Title: Integrin beta-2 (ITGB2), Homo sapiens (entries 1 to 229 of 458)

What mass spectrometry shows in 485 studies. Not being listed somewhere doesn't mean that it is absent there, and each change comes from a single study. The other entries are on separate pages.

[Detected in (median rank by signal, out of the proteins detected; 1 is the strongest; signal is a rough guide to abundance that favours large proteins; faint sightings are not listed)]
  THP-1 macrophages (Homo sapiens with Vaccinia virus); rank 61 of 7200 (1 study)
  blood neutrophils; rank 45 of 3500 (10 studies, middle half 34 to 65)
  Mono-Mac-6 cells; rank 60 of 6000 (1 study)
  MM6 cells; rank 62 of 5900 (1 study)
  THP-1 cells (Homo sapiens with Mycobacterium marinum); rank 48 of 3100 (1 study)
  monocyte-derived dendritic cells; rank 45 of 2100 (1 study)
  neutrophils; rank 59 of 2900 (5 studies, 46 to 170)
  macrophages; rank 67 of 3600 (2 studies, 60 to 74)
  peripheral blood AML blasts; rank 83 of 5500 (1 study)
  monocytes (Homo sapiens with Zika virus); rank 68 of 2800 (1 study)
  THP-1 macrophages; rank 77 of 3200 (11 studies, middle half 58 to 110)
  monocytes; rank 84 of 2900 (4 studies, 66 to 140)
  peripheral blood leukemia cells; rank 120 of 5600 (3 studies, 99 to 160)
  monocyte-derived macrophages; rank 93 of 3400 (11 studies, middle half 68 to 160)
  SKM-1 cells; rank 140 of 6000 (1 study)
  low-density neutrophils; rank 100 of 3200 (1 study)
  white blood cells; rank 86 of 2100 (2 studies, 41 to 130)
  head and neck squamous cell carcinoma tumor; rank 180 of 9200 (1 study)
  OCI-AML5 cells; rank 160 of 5900 (1 study)
  3D bone model; rank 130 of 3300 (1 study)
  pleura; rank 170 of 5500 (1 study)
  sputum; rank 88 of 1600 (2 studies, 85 to 92)
  iPSC-derived macrophages; rank 160 of 4500 (4 studies, 60 to 240)
  AML blasts; rank 180 of 5800 (2 studies, 130 to 220)
  iPSC-derived microglia; rank 160 of 4800 (4 studies, 150 to 340)
  intermediate monocytes; rank 160 of 4100 (1 study)
  pelvis; rank 180 of 5400 (1 study)
  vertebra; rank 190 of 5700 (1 study)
  tumor-associated macrophages; rank 180 of 4700 (2 studies, 66 to 290)
  acute myeloid leukemia cells; rank 170 of 4300 (1 study)
  CD4+CCR6+ T cells; rank 190 of 5000 (1 study)
  SIG-M5 cells; rank 210 of 5800 (1 study)
  PL-21 cells; rank 210 of 5700 (1 study)
  leukocytes; rank 85 of 880 (1 study)
  sonicate fluid; rank 150 of 2700 (1 study)
  THP-1 cells; rank 200 of 4400 (17 studies, middle half 120 to 300)
  ML-2 cells; rank 230 of 5800 (1 study)
  gingival crevicular fluid (Homo sapiens with microbial community); rank 160 of 2500 (1 study)
  U937 cells; rank 240 of 5400 (6 studies, 77 to 450)
  OCI-AML3 cells; rank 220 of 4300 (3 studies, 51 to 590)
  uterine fluid; rank 170 of 2400 (1 study)
  saliva (microbial community with Homo sapiens); rank 120 of 1200 (2 studies, 31 to 220)
  microglia; rank 320 of 7200 (1 study)
  oral squamous cell carcinoma; rank 250 of 4600 (1 study)
  cerebral thrombus; rank 87 of 530 (1 study)
  OCI-AML2 cells; rank 270 of 5200 (2 studies, 240 to 310)
  KG-1a cells; rank 300 of 6000 (1 study)
  vertebra bone marrow; rank 290 of 5400 (1 study)
  bone marrow; rank 250 of 3800 (2 studies, 140 to 350)
  CD8+ CAR-T cells; rank 320 of 6400 (1 study)
  MV4-11 cells; rank 320 of 6300 (6 studies, 3 to 1500)
  circulating osteoprogenitor cells; rank 220 of 2900 (1 study)
  CD4+ CAR-T cells; rank 300 of 5100 (1 study)
  bone marrow leukemic blasts; rank 200 of 2200 (1 study)
  NB4 cells; rank 300 of 4900 (2 studies, 75 to 520)
  umbilical cord blood; rank 220 of 2200 (1 study)
  drain fluid; rank 180 of 1500 (1 study)
  peripheral blood mononuclear cells; rank 370 of 5900 (5 studies, 140 to 930)
  MUTZ-3 cells; rank 310 of 4200 (1 study)
  EOL-1 cells; rank 370 of 5900 (1 study)
  pelvis bone marrow; rank 360 of 5500 (1 study)
  THP-1 cells (Homo sapiens with Semliki Forest virus); rank 360 of 4900 (1 study)
  T cells; rank 330 of 3900 (6 studies, 200 to 640)
  U1 cells (Homo sapiens with Human immunodeficiency virus 1); rank 430 of 6400 (1 study)
  KG-1 cells; rank 420 of 6000 (1 study)
  CD34+ hematopoietic stem/progenitor cells; rank 450 of 7000 (1 study)
  spleen; rank 320 of 3200 (1 study)
  ME-1 cells; rank 440 of 5800 (1 study)
  CD4+ T cells; rank 420 of 5200 (4 studies, 210 to 700)
  wound fluid; rank 170 of 750 (1 study)
  synovial membrane; rank 510 of 7000 (1 study)
  leukemic stem/progenitor cells; rank 540 of 7800 (1 study)
  skull; rank 400 of 4200 (2 studies, 250 to 540)
  nasal mucosa; rank 390 of 4000 (1 study)
  activated CD4+ T cells; rank 370 of 3400 (1 study)
  PLB-985 cells; rank 500 of 5900 (1 study)
  MOLM-13 cells; rank 450 of 4800 (4 studies, 100 to 1700)
  CD3+ T cells; rank 360 of 3100 (1 study)
  TEX cells; rank 560 of 6800 (1 study)
  thrombus; rank 290 of 1800 (2 studies, 150 to 430)
  surgical drain fluid; rank 290 of 1700 (1 study)
  liver metastasis; rank 600 of 7000 (1 study)
  ALL-SIL cells; rank 410 of 3300 (1 study)
  lung tumor; rank 500 of 4700 (5 studies, 410 to 880)
  peripheral blood leukocytes; rank 480 of 4100 (1 study)
  mural thrombus; rank 320 of 1700 (1 study)
  bronchoalveolar lavage fluid; rank 330 of 1900 (4 studies, 80 to 480)
  CD8+ T cells; rank 380 of 2400 (4 studies, 120 to 620)
  OCI cells; rank 420 of 2900 (1 study)
  HSB-2 cells; rank 450 of 3300 (1 study)
  KBM-7 cells; rank 680 of 7500 (1 study)
  pancreatic tumor; rank 580 of 5100 (4 studies, 410 to 790)
  JJN-3 cells; rank 750 of 8400 (1 study)
  HL-60 cells; rank 620 of 5400 (5 studies, 450 to 890)
  memory T cells; rank 630 of 5500 (1 study)
  bile duct; rank 580 of 4600 (1 study)
  AML cells; rank 660 of 5800 (4 studies, 110 to 850)
  blood; rank 510 of 3400 (1 study)
  carotid atherosclerotic plaque; rank 490 of 3000 (2 studies, 390 to 590)
  SD-1 cells; rank 690 of 5700 (1 study)
  Burkitt lymphoma tumor; rank 660 of 4900 (1 study)
  thymus; rank 530 of 3100 (1 study)
  mobilized peripheral blood CD34+ cells; rank 870 of 8300 (1 study)
  melanoma; rank 760 of 6100 (2 studies, 480 to 1000)
  iris; rank 520 of 2800 (1 study)
  conventional CD4+ T cells; rank 590 of 3000 (1 study)
  saliva; rank 300 of 770 (11 studies, middle half 240 to 340)
  craniopharyngioma; rank 660 of 3600 (1 study)
  exocrine pancreas parenchyma; rank 870 of 5900 (1 study)
  ovarian carcinoma; rank 750 of 4400 (1 study)
  naive T cells; rank 830 of 5400 (1 study)
  MOLT-16 cells; rank 660 of 3400 (1 study)
  skull bone marrow; rank 750 of 4300 (1 study)
  CCRF-CEM cells; rank 690 of 3600 (1 study)
  metastatic tumor; rank 520 of 2100 (1 study)
  distal colon; rank 460 of 1600 (1 study)
  vertebral bone marrow; rank 320 of 760 (1 study)
  CD34+ bone marrow cells; rank 750 of 4100 (1 study)
  dental plaque (microbial community with Homo sapiens); rank 580 of 2500 (1 study)
  kidney stone; rank 230 of 400 (1 study)
  lung; rank 660 of 3200 (10 studies, middle half 340 to 1100)
  induced regulatory T cells; rank 700 of 3500 (1 study)
  MOLT-4 cells; rank 890 of 5600 (2 studies, 840 to 940)
  tumor; rank 950 of 6200 (1 study)
  ocular surface; rank 480 of 1600 (1 study)
  proximal colon; rank 480 of 1600 (1 study)
  regulatory T cells; rank 680 of 3100 (1 study)
  cervix; rank 270 of 460 (1 study)
  metastatic pancreatic ductal adenocarcinoma tumor; rank 1100 of 7000 (1 study)
  tonsil; rank 760 of 3600 (2 studies, 600 to 930)
  PEER cells; rank 750 of 3400 (1 study)
  lung alveoli; rank 530 of 1700 (1 study)
  blood serum; rank 300 of 520 (1 study)
  colon; rank 880 of 4400 (6 studies, 110 to 1600)
  colon submucosa/wall; rank 750 of 3000 (1 study)
  carotid artery; rank 640 of 2200 (1 study)
  bronchoalveolar lavage fluid (Homo sapiens with Severe acute respiratory syndrome coronavirus 2); rank 380 of 720 (1 study)
  epithelium overlying fibroblastic foci; rank 710 of 2500 (1 study)
  pancreatic stroma; rank 1100 of 5300 (1 study)
  alveoli; rank 550 of 1400 (1 study)
  KARPAS-45 cells; rank 860 of 3400 (1 study)
  abdominal aorta; rank 360 of 600 (1 study)
  ovarian tumor; rank 1300 of 7300 (3 studies, 1200 to 2300)
  gingival crevicular fluid; rank 450 of 880 (1 study)
  P12-ICHIKAWA cells; rank 880 of 3300 (1 study)
  thoracic aorta; rank 1300 of 6800 (1 study)
  monocyte-derived mature dendritic cells (Homo sapiens with Human alphaherpesvirus 2); rank 980 of 3900 (1 study)
  bone marrow plasma cells; rank 1100 of 4400 (2 studies, 690 to 1400)
  arterial media; rank 420 of 670 (1 study)
  LOUCY cells; rank 1000 of 3600 (1 study)
  fibroblastic foci; rank 740 of 2000 (2 studies, 690 to 790)
  meninges; rank 940 of 3100 (1 study)
  occipital artery; rank 1100 of 4200 (1 study)
  gastric tumor tissue immune cells; rank 700 of 1600 (1 study)
  naive B cells; rank 1000 of 3300 (2 studies, 960 to 1000)
  SUP-T1 cells; rank 970 of 3100 (1 study)
  T-ALL cells; rank 1500 of 7500 (1 study)
  T2 cells; rank 1200 of 4700 (1 study)
  ileum; rank 1100 of 3500 (1 study)
  breast tumor; rank 1000 of 3200 (7 studies, 420 to 2000)
  dermis; rank 900 of 2500 (2 studies, 530 to 1300)
  mature scar; rank 710 of 1400 (1 study)
  colon mucosa; rank 1300 of 4600 (2 studies, 1200 to 1400)
  chronic lymphocytic leukemia cells; rank 1200 of 4000 (2 studies, 1100 to 1400)
  B cells; rank 1100 of 2900 (3 studies, 680 to 2100)
  monocyte-derived mature dendritic cells; rank 1200 of 3900 (1 study)
  aortic valve; rank 1200 of 3800 (1 study)
  monocyte-derived mature dendritic cells (Homo sapiens with Human alphaherpesvirus 1); rank 1300 of 3900 (1 study)
  CA1 region of hippocampus; rank 1500 of 5300 (1 study)
  MO3.13 cells; rank 1200 of 3200 (1 study)
  breast; rank 1600 of 5900 (3 studies, 1200 to 2300)
  Jurkat cells; rank 1600 of 6200 (17 studies, middle half 1300 to 2000)
  cultured adipocytes; rank 1600 of 6000 (1 study)
  lung adenocarcinoma; rank 1500 of 4800 (2 studies, 720 to 2200)
  skin; rank 1200 of 3400 (10 studies, middle half 1000 to 1900)
  urine; rank 1100 of 2500 (2 studies, 1000 to 1100)
  SKOV3-IP1 cells; rank 1700 of 6300 (1 study)
  pancreatic ductal adenocarcinoma xenograft (Homo sapiens with Mus musculus); rank 1100 of 2800 (1 study)
  temporal cortex; rank 1600 of 5300 (1 study)
  mature monocyte-derived dendritic cells (Homo sapiens with human herpesvirus 2); rank 1300 of 3800 (1 study)
  visceral adipose tissue; rank 1100 of 2500 (1 study)
  pancreatic tumor stroma; rank 950 of 1900 (1 study)
  infrarenal aorta; rank 1100 of 2300 (1 study)
  Kasumi-1 cells; rank 1500 of 4500 (2 studies)
  HPB-ALL cells; rank 1300 of 3200 (1 study)
  urinary bladder; rank 1500 of 4600 (1 study)
  olfactory bulb; rank 1300 of 3300 (1 study)
  intervertebral disc (Homo sapiens with Mycobacterium tuberculosis); rank 850 of 1400 (1 study)
  terminal ileum; rank 900 of 1500 (1 study)
  mitral valve; rank 1300 of 3000 (1 study)
  appendix; rank 1000 of 2000 (1 study)
  LPS141 cells; rank 1900 of 6600 (1 study)
  esophagus; rank 1400 of 3400 (5 studies, 760 to 2800)
  olfactory mucosa; rank 1400 of 3300 (1 study)
  NALM-6 cells; rank 2200 of 8100 (1 study)
  intestine; rank 1100 of 2200 (1 study)
  honeycomb cyst airway; rank 1400 of 3500 (1 study)
  H441 cells; rank 2100 of 7600 (3 studies, 1800 to 3100)
  temporal artery; rank 1600 of 4200 (1 study)
  trigeminal ganglion; rank 1200 of 2300 (1 study)
  colorectal tumor; rank 1600 of 4000 (5 studies, 730 to 1900)
  gastric tumor stroma; rank 1000 of 1500 (1 study)
  synovial fibroblasts; rank 1600 of 4100 (2 studies, 230 to 3000)
  brain; rank 1800 of 5100 (3 studies, 1200 to 3500)
  pancreas; rank 2100 of 6400 (2 studies, 1700 to 2400)
  gastric tumor tissue; rank 1000 of 1500 (1 study)
  pancreatic tumor epithelium; rank 1500 of 3200 (1 study)
  UT-7 cells; rank 2000 of 5900 (1 study)
  thyroid gland; rank 1700 of 4100 (2 studies, 1500 to 2000)
  liver; rank 1900 of 4800 (17 studies, middle half 1300 to 2000)
  ABC-1 cells; rank 1600 of 3300 (1 study)
  HMy2.C1R cells; rank 2400 of 7700 (1 study)
  hepatic stellate cells; rank 2200 of 6400 (1 study)
  enteroids; rank 2200 of 6300 (1 study)
  lymphoblastoid cells; rank 1700 of 3600 (2 studies, 1400 to 2100)
  skeletal muscle; rank 1800 of 3600 (2 studies, 880 to 2600)
  iPSC-derived cardioids; rank 2000 of 4600 (1 study)
  melanoma tumor; rank 1500 of 2700 (1 study)
  high-grade glioma; rank 2000 of 4600 (1 study)
  SK-N-BE(2) cells; rank 2600 of 7600 (1 study)
  rectal cancer; rank 1900 of 4000 (1 study)
  femoral artery; rank 1900 of 3600 (1 study)
  white matter; rank 2300 of 5200 (2 studies, 1700 to 2900)
  OVCAR-8 cells; rank 2500 of 6000 (1 study)
  frontal cortex; rank 2000 of 4100 (1 study)
  entorhinal cortex; rank 2300 of 4800 (1 study)
  myocardium; rank 2600 of 6000 (1 study)
  prostate; rank 1700 of 2500 (1 study)
  sperm; rank 2400 of 5000 (4 studies, 810 to 3300)